**Mus musculus Actin-related protein 2 (Actr2) (entries 1 to 279 of 559)**

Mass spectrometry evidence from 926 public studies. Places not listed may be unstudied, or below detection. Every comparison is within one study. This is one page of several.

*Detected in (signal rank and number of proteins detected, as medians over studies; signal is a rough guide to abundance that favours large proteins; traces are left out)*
- peritoneal macrophages: no. 65 of 6800 (1 study)
- glomeruli: no. 79 of 9700 (1 study)
- splenic red pulp macrophages: no. 66 of 6400 (1 study)
- bone marrow inflammatory monocytes: no. 82 of 6700 (1 study)
- spinal cord macrophages: no. 93 of 8400 (1 study)
- Hoxb8-derived macrophages: no. 77 of 5100 (2 studies, 45 to 110)
- cultured microglia: no. 94 of 7000 (1 study)
- macrophages: no. 93 of 5500 (2 studies, 90 to 96)
- γδT17 cells: no. 98 of 6100 (1 study)
- natural killer cells: no. 93 of 4600 (2 studies, 73 to 110)
- bone marrow neutrophils: no. 93 of 3700 (4 studies, 68 to 110)
- spleen T cells: no. 88 of 3300 (1 study)
- activated B cells: no. 140 of 7800 (2 studies, 40 to 250)
- preosteoclasts: no. 120 of 5600 (1 study)
- alveolar macrophages: no. 110 of 4000 (1 study)
- dorsal root ganglion macrophages: no. 74 of 1900 (1 study)
- blood myeloid cells: no. 140 of 6000 (1 study)
- osteoclasts: no. 110 of 3400 (1 study)
- spleen B cells: no. 150 of 5900 (2 studies, 110 to 180)
- monocytic MDSCs: no. 83 of 1900 (1 study)
- activated CD4+ T cells: no. 130 of 4600 (2 studies, 110 to 150)
- CD4+ T cells: no. 160 of 6100 (9 studies, middle half 130 to 230)
- bone marrow-derived macrophages: no. 120 of 3600 (13 studies, middle half 110 to 200)
- leukemia stem cells: no. 160 of 6100 (2 studies, 82 to 250)
- bone marrow monocytes: no. 140 of 4100 (1 study)
- Hoxb8-derived neutrophils: no. 140 of 3900 (1 study)
- lung neutrophils: no. 140 of 4000 (2 studies, 120 to 160)
- gonadal white adipocytes: no. 190 of 7600 (1 study)
- bone marrow-derived macrophages (Mus musculus with Mycobacterium avium): no. 100 of 2100 (1 study)
- peritoneal exudate cells: no. 160 of 4700 (1 study)
- nucleus pulposus: no. 150 of 4300 (1 study)
- large intestine: no. 200 of 7300 (1 study)
- IMG microglial cells: no. 210 of 7700 (2 studies, 190 to 230)
- olfactory bulb: no. 140 of 3600 (3 studies, 130 to 530)
- MutuDC cells: no. 190 of 6400 (1 study)
- marginal zone B cells: no. 170 of 4900 (1 study)
- splenic marginal zone B cells: no. 180 of 4900 (1 study)
- J774A.1 cells: no. 140 of 3200 (2 studies, 110 to 180)
- lineage-negative bone marrow cells: no. 170 of 4000 (1 study)
- spleen: no. 210 of 6100 (13 studies, middle half 110 to 290)
- hepatoma cells: no. 250 of 8600 (1 study)
- podocytes: no. 200 of 5500 (2 studies, 150 to 260)
- pancreatic cancer organoids: no. 200 of 5100 (1 study)
- cytotoxic T cells: no. 230 of 6600 (5 studies, 190 to 290)
- AML cells: no. 210 of 5600 (1 study)
- cecal submucosal edema: no. 140 of 2100 (1 study)
- CD8+ T cells: no. 240 of 6500 (15 studies, middle half 160 to 270)
- T-cell blasts: no. 200 of 4100 (1 study)
- E0771 cells: no. 240 of 6000 (1 study)
- immortalized bone marrow-derived macrophages: no. 200 of 4400 (5 studies, 150 to 290)
- microglia: no. 230 of 5600 (10 studies, middle half 200 to 290)
- stomach: no. 270 of 7700 (3 studies, 220 to 360)
- naive CD4+ T cells: no. 190 of 3500 (4 studies, 100 to 240)
- thymus: no. 290 of 7800 (3 studies, 280 to 630)
- splenic CD4+ T cells: no. 140 of 1700 (1 study)
- paw skin: no. 280 of 6900 (2 studies, 270 to 290)
- lung adenocarcinoma cells: no. 250 of 5500 (1 study)
- forebrain excitatory neurons: no. 230 of 4700 (1 study)
- bone marrow-derived dendritic cells (Mus musculus with Murine coronavirus): no. 170 of 2600 (1 study)
- blood progenitor cells: no. 310 of 8300 (1 study)
- primary neurons: no. 330 of 9200 (1 study)
- bone marrow-derived dendritic cells: no. 190 of 2900 (2 studies, 140 to 240)
- activated splenocytes: no. 250 of 5000 (1 study)
- small cell lung cancer cells: no. 270 of 5700 (1 study)
- AML12 cells: no. 230 of 4100 (3 studies, 220 to 540)
- Hepa 1-6 cells: no. 280 of 6100 (2 studies, 190 to 380)
- C2C12 cells: no. 280 of 6100 (2 studies, 250 to 320)
- immortalized macrophages: no. 220 of 3400 (2 studies, 180 to 260)
- blood basophils: no. 230 of 3700 (1 study)
- cortico-hippocampal neurons: no. 240 of 3800 (1 study)
- pericytes: no. 280 of 5000 (1 study)
- mesangial cells: no. 230 of 3500 (1 study)
- hippocampal neurons: no. 340 of 7300 (2 studies, 240 to 440)
- kidney glomerulus: no. 380 of 8800 (1 study)
- hippocampal graft (Homo sapiens with Mus musculus): no. 360 of 7600 (1 study)
- tenocytes: no. 330 of 6200 (1 study)
- aortic root: no. 210 of 2400 (1 study)
- cortical neurons: no. 290 of 4900 (9 studies, middle half 240 to 480)
- hippocampus: no. 270 of 4100 (46 studies, middle half 190 to 360)
- calvarial osteoblasts: no. 290 of 4800 (1 study)
- RAW264.7 cells: no. 300 of 4900 (5 studies, 180 to 350)
- bone marrow: no. 220 of 2600 (5 studies, 110 to 250)
- pre-B cells: no. 240 of 3000 (2 studies, 100 to 380)
- BMA3.1A7 cells: no. 330 of 5500 (1 study)
- hippocampal CA pyramidal cell layer: no. 270 of 3800 (1 study)
- NCU10K cells: no. 270 of 3600 (1 study)
- T cells: no. 320 of 5100 (4 studies, 130 to 440)
- hepatocellular carcinoma tumor: no. 150 of 1100 (1 study)
- small intestine: no. 350 of 6000 (2 studies, 300 to 410)
- mast cells: no. 370 of 6600 (1 study)
- iKras PDAC cells: no. 330 of 5100 (1 study)
- intestinal epithelial cells: no. 400 of 7300 (1 study)
- induced regulatory T cells: no. 290 of 3800 (1 study)
- Hoxb8 progenitor cells: no. 330 of 4800 (1 study)
- activated T cells: no. 230 of 2300 (1 study)
- N9 microglia: no. 390 of 6300 (1 study)
- B cells: no. 380 of 6000 (3 studies, 140 to 650)
- lymph node T cells: no. 410 of 7000 (1 study)
- mini-oocytes: no. 380 of 6000 (1 study)
- cortical astrocytes: no. 310 of 3900 (2 studies, 220 to 400)
- cancer-associated fibroblasts: no. 370 of 5500 (1 study)
- hematopoietic progenitor cells: no. 410 of 6600 (1 study)
- saliva: no. 270 of 2700 (1 study)
- naive CD8+ T cells: no. 360 of 4700 (2 studies, 230 to 490)
- gonadal adipose tissue: no. 420 of 6400 (1 study)
- BV-2 cells: no. 420 of 6000 (5 studies, 220 to 600)
- adipose tissue: no. 430 of 6500 (1 study)
- distal colon: no. 420 of 6000 (1 study)
- lens fiber cells: no. 260 of 2300 (1 study)
- dentate gyrus granule cell layer: no. 330 of 3700 (1 study)
- striatum: no. 370 of 4700 (11 studies, middle half 340 to 430)
- epididymal white adipose tissue: no. 380 of 4800 (5 studies, 290 to 920)
- cortex: no. 320 of 3400 (4 studies, 180 to 480)
- prefrontal cortex: no. 420 of 5600 (4 studies, 180 to 550)
- Ba/F3 cells: no. 390 of 4900 (3 studies, 350 to 510)
- cortical cultures (Mus musculus with Human alphaherpesvirus 1): no. 360 of 4100 (1 study)
- corpus callosum: no. 410 of 5100 (2 studies, 310 to 500)
- reprogrammed hepatocytes: no. 350 of 3800 (1 study)
- Paneth cells: no. 380 of 4600 (1 study)
- Paneth cells (Mus musculus with Salmonella enterica): no. 390 of 4600 (1 study)
- cortical cultures: no. 370 of 4200 (1 study)
- neuroblastoma tumor: no. 520 of 8200 (2 studies, 280 to 770)
- peritoneal mast cells: no. 400 of 4700 (1 study)
- glomerulus: no. 380 of 4200 (5 studies, 240 to 630)
- cardiac outflow tract: no. 470 of 6200 (1 study)
- proximal colon: no. 460 of 5900 (1 study)
- kidney (Mus musculus with Mouse kidney parvovirus): no. 270 of 2100 (1 study)
- liver endothelial cells: no. 380 of 4100 (1 study)
- mixed forebrain culture: no. 350 of 3300 (1 study)
- bone marrow pro/pre-B cells: no. 400 of 4200 (1 study)
- gastric epithelial cells: no. 410 of 4400 (1 study)
- aorta: no. 320 of 2800 (6 studies, 220 to 450)
- lung tumor: no. 440 of 5000 (2 studies, 310 to 580)
- thoracic aorta: no. 420 of 4400 (2 studies, 280 to 550)
- cerebral cortex: no. 420 of 4400 (16 studies, middle half 290 to 620)
- calvaria: no. 430 of 4600 (1 study)
- superior mesenteric artery: no. 320 of 2400 (1 study)
- pancreatic cancer cells: no. 540 of 7100 (1 study)
- lung: no. 460 of 5000 (22 studies, middle half 270 to 540)
- preMegE bone marrow progenitors: no. 420 of 4200 (1 study)
- bEnd.3 cells: no. 480 of 5300 (2 studies, 380 to 580)
- cecum: no. 430 of 4200 (1 study)
- embryonic fibroblasts: no. 460 of 4800 (26 studies, middle half 330 to 640)
- cultured hippocampal neurons: no. 440 of 4400 (1 study)
- peripheral nerve: no. 360 of 2900 (1 study)
- glomerular endothelial cells: no. 430 of 4000 (1 study)
- MII oocytes: no. 490 of 5200 (3 studies, 480 to 630)
- brain: no. 460 of 4400 (45 studies, middle half 340 to 580)
- fetal liver HSPCs: no. 430 of 3800 (1 study)
- late 2-cell embryo: no. 510 of 5200 (2 studies, 390 to 620)
- forearm bone: no. 560 of 6400 (1 study)
- bone marrow myeloid cells: no. 120 of 300 (1 study)
- midbrain: no. 500 of 5100 (1 study)
- liver-recruited macrophages: no. 480 of 4600 (1 study)
- small intestine epithelium: no. 460 of 4200 (2 studies, 250 to 680)
- cardiac endothelial cells: no. 330 of 2100 (1 study)
- aortic arch: no. 320 of 1900 (2 studies, 310 to 320)
- dentate gyrus: no. 440 of 3800 (2 studies, 220 to 670)
- fibroblasts: no. 580 of 6400 (2 studies, 440 to 720)
- nucleus accumbens: no. 300 of 1700 (4 studies, 220 to 430)
- synovial fluid: no. 320 of 2000 (1 study)
- kidney tubules: no. 570 of 6100 (2 studies, 530 to 610)
- intestine: no. 570 of 6000 (4 studies, 390 to 790)
- RAW264.7 cells (Mus musculus with Streptococcus suis): no. 390 of 2800 (1 study)
- skin: no. 380 of 2600 (4 studies, 350 to 610)
- oocytes and preimplantation embryos: no. 390 of 2600 (1 study)
- Hoxb8-FL cells: no. 380 of 2600 (1 study)
- thalamus: no. 540 of 5200 (2 studies, 380 to 700)
- colon: no. 440 of 3300 (12 studies, middle half 370 to 490)
- muscle stem cells: no. 580 of 5900 (2 studies, 520 to 640)
- NIH-3T3 cells: no. 500 of 4300 (9 studies, middle half 430 to 540)
- late 1-cell embryo: no. 550 of 5200 (2 studies, 420 to 690)
- bronchoalveolar lavage fluid: no. 340 of 1900 (2 studies, 250 to 420)
- CLU177 cells: no. 500 of 4100 (1 study)
- small mesenteric artery: no. 260 of 1100 (1 study)
- MEF cells: no. 560 of 5100 (1 study)
- frontal cortex: no. 510 of 4200 (3 studies, 130 to 650)
- head: no. 600 of 5800 (1 study)
- circle of Willis: no. 500 of 4000 (1 study)
- caudate putamen: no. 300 of 1500 (1 study)
- ear dermis: no. 360 of 2000 (1 study)
- middle cerebral artery: no. 260 of 1100 (1 study)
- B16-F10 cells: no. 700 of 7400 (1 study)
- cortical projection neurons: no. 310 of 1400 (1 study)
- pelvis: no. 640 of 6100 (1 study)
- kidney medullary cells: no. 530 of 4200 (1 study)
- cortical neurons (Mus musculus with West Nile virus): no. 570 of 4800 (1 study)
- full-grown oocytes: no. 460 of 3200 (2 studies, 230 to 700)
- hippocampal slice culture: no. 350 of 1800 (1 study)
- back skin dermis: no. 360 of 1900 (1 study)
- LM3 cells: no. 630 of 5800 (1 study)
- brainstem: no. 590 of 5000 (2 studies, 430 to 740)
- preCFU-E bone marrow progenitors: no. 560 of 4400 (1 study)
- lung fibroblasts: no. 710 of 7100 (1 study)
- jejunum: no. 570 of 4500 (4 studies, 220 to 1100)
- pancreatic islets: no. 650 of 5700 (6 studies, 330 to 1000)
- colon epithelial cells: no. 590 of 4700 (5 studies, 380 to 790)
- motor cortex: no. 390 of 2100 (1 study)
- sciatic nerve: no. 640 of 5500 (6 studies, 430 to 730)
- 3T3-L1 adipocytes: no. 470 of 3000 (1 study)
- cerebellum: no. 520 of 3600 (11 studies, middle half 380 to 620)
- J774A.1 cells (Mus musculus with Mycobacterium smegmatis): no. 180 of 430 (1 study)
- germinal vesicle oocytes: no. 530 of 3800 (2 studies, 510 to 550)
- colon (Mus musculus with Citrobacter rodentium): no. 600 of 4700 (1 study)
- ventral tegmental area: no. 500 of 3200 (1 study)
- embryonic cerebral cortex: no. 700 of 6200 (2 studies, 680 to 720)
- myeloid-derived suppressor cells: no. 160 of 340 (1 study)
- cortical GFP-negative cells: no. 560 of 3900 (2 studies, 480 to 640)
- subcutaneous white adipose tissue: no. 700 of 6100 (3 studies, 350 to 1400)
- medial prefrontal cortex: no. 440 of 2400 (1 study)
- lymph node fibroblastic reticular cells: no. 480 of 2800 (1 study)
- pulmonary artery smooth muscle cells: no. 430 of 2200 (1 study)
- blastocyst: no. 590 of 4200 (5 studies, 220 to 640)
- granulosa cells: no. 520 of 3200 (1 study)
- TtT/GF cells: no. 410 of 2000 (1 study)
- cortical thymic epithelial cells: no. 500 of 2900 (1 study)
- forepaw: no. 540 of 3500 (1 study)
- reticulocytes: no. 410 of 2000 (1 study)
- skin fibroblasts: no. 680 of 5400 (1 study)
- RIL-175 cells: no. 400 of 1900 (1 study)
- neural progenitor cells: no. 630 of 4600 (2 studies, 430 to 840)
- right atrium: no. 690 of 5500 (2 studies, 420 to 970)
- kidney: no. 650 of 4800 (28 studies, middle half 590 to 780)
- ileum: no. 370 of 1600 (3 studies, 340 to 430)
- B16 cells: no. 710 of 5600 (1 study)
- Th17 cells: no. 650 of 4600 (2 studies, 230 to 1100)
- Th2 cells: no. 810 of 7200 (2 studies, 310 to 1300)
- muscle satellite cells: no. 500 of 2700 (1 study)
- hypothalamus: no. 600 of 3900 (9 studies, middle half 550 to 710)
- dorsal root ganglion: no. 860 of 7900 (3 studies, 710 to 1000)
- inhibitory forebrain neurons: no. 600 of 3800 (1 study)
- C2C12 myoblasts: no. 400 of 1700 (1 study)
- Y1 cells: no. 570 of 3400 (1 study)
- intestinal organoids: no. 660 of 4600 (3 studies, 560 to 800)
- spinal cord: no. 560 of 3300 (5 studies, 480 to 760)
- MH22a cells: no. 790 of 6300 (1 study)
- mIMCD-3 cells: no. 710 of 5100 (2 studies, 490 to 940)
- neural stem cells: no. 600 of 3600 (4 studies, 470 to 1300)
- tear fluid: no. 360 of 1300 (2 studies, 260 to 460)
- ovary: no. 830 of 6900 (2 studies, 570 to 1100)
- ascites: no. 390 of 1500 (2 studies, 320 to 450)
- femur: no. 620 of 3700 (2 studies, 570 to 670)
- left atrium: no. 740 of 5300 (2 studies, 460 to 1000)
- embryo: no. 750 of 5400 (2 studies, 730 to 780)
- mammary tumor cells: no. 540 of 2800 (2 studies, 490 to 600)
- medial forebrain bundle: no. 400 of 1500 (1 study)
- astrocytes: no. 860 of 6800 (2 studies, 820 to 910)
- Purkinje cells: no. 540 of 2600 (1 study)
- lens: no. 580 of 3100 (2 studies, 510 to 660)
- kidney abscess (Mus musculus with Staphylococcus aureus): no. 490 of 2100 (1 study)
- anterior presomitic mesoderm: no. 920 of 7500 (1 study)
- pluripotent stem cells: no. 900 of 7000 (1 study)
- ileum (Mus musculus with Schistosoma mansoni): no. 350 of 1100 (1 study)
- sublingual gland: no. 670 of 3900 (1 study)
- ventral mesencephalon: no. 410 of 1500 (1 study)
- neocortex: no. 770 of 5100 (1 study)
- somites: no. 930 of 7500 (1 study)
- prostate: no. 600 of 3100 (2 studies, 570 to 630)
- oocytes: no. 570 of 2800 (6 studies, 340 to 2900)
- brain interstitial fluid: no. 240 of 510 (1 study)
- heart left ventricle: no. 700 of 4200 (5 studies, 420 to 1500)
- right ventricle: no. 750 of 4800 (4 studies, 580 to 1100)
- colonic mucus: no. 420 of 1500 (1 study)
- primary myoblasts: no. 780 of 5000 (2 studies, 660 to 890)
- Neuro-2a cells: no. 790 of 5200 (4 studies, 330 to 1000)
- lung endothelial cells: no. 330 of 900 (1 study)
- left ventricle: no. 760 of 4700 (6 studies, 550 to 1100)
- subcutaneous adipose tissue: no. 880 of 6200 (2 studies, 620 to 1100)
- morula: no. 550 of 2400 (4 studies, 430 to 670)
- posterior presomitic mesoderm: no. 960 of 7400 (1 study)
- spinal cord stem cell cultures: no. 790 of 4900 (1 study)
- intestinal dendritic cells: no. 270 of 580 (1 study)
- embryo head: no. 970 of 7400 (1 study)
- Pfa1 cells: no. 720 of 4100 (1 study)
- brain endothelial cells: no. 630 of 3100 (7 studies, 370 to 2100)
- 8-cell embryo: no. 500 of 1900 (4 studies, 400 to 580)
- MIN6 cells: no. 890 of 5600 (2 studies, 640 to 1100)
- visceral adipose tissue: no. 950 of 6300 (2 studies, 460 to 1400)
- colon epithelium (Mus musculus with Citrobacter rodentium): no. 950 of 6300 (1 study)